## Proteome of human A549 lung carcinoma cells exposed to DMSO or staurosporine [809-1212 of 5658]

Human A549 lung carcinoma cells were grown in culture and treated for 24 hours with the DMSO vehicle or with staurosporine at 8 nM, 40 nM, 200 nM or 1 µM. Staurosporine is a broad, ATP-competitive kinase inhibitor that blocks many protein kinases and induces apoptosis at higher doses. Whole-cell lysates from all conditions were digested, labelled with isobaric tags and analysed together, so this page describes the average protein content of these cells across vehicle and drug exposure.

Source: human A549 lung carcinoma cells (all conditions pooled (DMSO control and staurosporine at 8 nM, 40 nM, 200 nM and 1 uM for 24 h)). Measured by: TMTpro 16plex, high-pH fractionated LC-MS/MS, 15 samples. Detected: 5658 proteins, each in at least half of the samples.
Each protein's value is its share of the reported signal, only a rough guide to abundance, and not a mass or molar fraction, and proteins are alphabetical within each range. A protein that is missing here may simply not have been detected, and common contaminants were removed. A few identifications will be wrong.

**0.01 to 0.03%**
ABCC2; ABCD3; ABCF1; ABCF2; ACO2; ACOT2; ACOT9; ACP1; ADSS2; AFG3L2; AGK; AGR2; AIMP2; AK1; AK3; AKR1A1; ALCAM; ALDH2; ALDH7A1; ANP32E; AP1G1; AP2M1; AP3B1; ARGLU1; ARHGAP1; ARHGEF1; ARL6IP1; ARPC2; ARPC4.
ARPC5; ATAD3A; ATP1B1; ATP5F1C; ATP5PB; ATP6V1B2/ATP6V1B1; ATP6V1E1; ATXN2L; BAG2; BLVRA; BOP1; BRIX1; C1QBP; CALD1; CALU; CANT1; CAPZA1; CAVIN2; CBX5; CCAR1; CCDC47; CD109; CDC42BPB; CELF1; CHCHD3; CHP1; CISD2; CLINT1; CNPY2.
COPB1; COPS3; COX5B; COX7A2; CPNE1; CPS1; CPSF6; CSNK2A1/CSNK2A3; CSNK2A2; CSNK2B; CSTF2; CTSB; CYC1; CYFIP1; DARS2; DAZAP1; DBN1; DBNL; DDX42; DDX47; DDX54; DDX6; DHX30; DIAPH1; DKC1; DLST; DNAJB1; DNAJB11; DNAJC8.
DNAJC9; DNM2; DNMT1; DPP3; DPYSL3; DRG1; DSG2; EDF1; EEA1; EFHD2; EFL1; EHD4; EIF2AK2; EIF3E; EIF3H; EIF3M; EIF4H; ELAC2; ELOC; EMD; ENAH; ENO2; EPHA2; EPS8L2; ERC1; ERGIC1; ERH; ERMP1; ERP29.
ESYT2; ETF1; EXOSC10; FAF2; FAM120A; FECH; FEN1; FHL2; FKBP10; FLII; FXR1; GALE; GALNT2; GALNT7; GBE1; GDI1; GFM1; GIGYF2; GNAS; GNB2; GOLGA3; GOLGA4; GOLGB1; GTF2E1; GTF3C1; HACD3; HADH; HCFC1; HEATR1.
HGS; HIP1; HM13; HMGA1; HMGB2; HMOX1; HNRNPLL; HPRT1; HSPBP1; HTATIP2; HTATSF1; IDH2; IDH3B; IDH3G; IGBP1; IKBIP; IL18; ILF2; INA; IPO4; IPO9; ITGB5; IWS1; JPT2; KIF11; KIF23; KIF2A; KPNA4; KSR1.
LAMA5; LAMB1; LGALS3; LIG3; LMAN2; LPP; LUC7L3; LUZP1; MACROH2A1; MACROH2A2; MAGED2; MAP7; MBOAT7; MIF; MLEC; MPRIP; MRPS28; MRTO4; MT-CO2; MTHFD1L; MTHFD2; MYG1; MYH14; MYO18A; MYO1E; NAA10; NAE1; NAPA; NCAPH.
NCBP1; NDUFS1; NDUFS2; NDUFV1; NHERF1; NIBAN2; NIT2; NNMT; NOC2L; NOP58; NPLOC4; NSDHL; NT5C2; NUDCD1; NUP133; NUP153; NUP160; NUP205; NUP210; NUP88; OAT; OGDH; OSBP; PABPC4; PAFAH1B3; PAK2; PBK; PCK2; PDAP1.
PDCD11; PDHA1; PDLIM5; PDS5A; PELP1; PFDN1; PFKM; PGAM5; PGLS; PGRMC1; PHF5A; PICALM; PIN1; PIR; PMM2; PMPCA; PPA2; PPID; PPP1CA; PPP5C; PRDX5; PRKAR1A; PRKAR2A; PRMT5; PRPF19; PRPF31; PSMB1; PSMB5; PSMB6.
PSMB7; PSMD14; PSMD6; PSMD8; PSMD9; PSME1; PSPC1; PTGES2; PTPN11; PUF60; QNG1; RAB14; RAB18; RAB1B/RAB1C; RAB2A; RAC1/RAC3/RAC2; RAE1; RALY; RAP1B/RAP1BL/RAP1A; RBBP7; RBM17; RBM25; RBM28; RBM39; RBM4; RCL1; RCN1; RDH11; RHOA.
RO60; RPA1; RPAP3; RPL21; RPL22; RPL29; RPL30; RPL36; RPL37; RPS25; RPS28; RPS29; RRAS; RRM1; RRP9; RSL1D1; RTN4; RTRAF; S100A16; SAMM50; SAP18; SARS2; SBDS; SCRIB; SCRN1; SDHB; SEC11A/SEC11B; SEC23A; SEC24C.
SEC62; SEPTIN10; SEPTIN7; SERPINB1; SERPINH1; SF1; SF3A1; SF3A2; SF3A3; SFXN1; SH3KBP1; SKIC8; SLC1A5; SLC25A1; SLC25A11; SLC25A24; SLC7A5; SLK; SMARCA1; SMARCE1; SMS; SNRPA; SNRPA1; SNRPB2; SNRPD1; SNRPD3; SNX2; SNX6; SOD2.
SON; SORD; SPECC1; SQSTM1; SRC; SRPRB; SRSF5; SRSF9; SSBP1; ST13/ST13P5/ST13P4; STAT3; STT3A; SUCLG2; SWAP70; TBCD; TBL2; TBL3; TBRG4; TCEA1; TES; TIGAR; TIMM50; TMED9; TMEM109; TMX1; TOP2B; TOR1AIP1; TPM3; TSG101.
TSR1; TUBB6; TUBB8; TWF1; TWF2; TXNDC17; U2AF1; U2SURP; UBAP2L; UNC45A; UPF1; UQCRQ; USP10; USP14; USP9X; UTP15; UTRN; VASP; VBP1; VPS13C; VPS26A; VPS29; WARS1; WDR12; YARS2; ZC3H18; ZYX.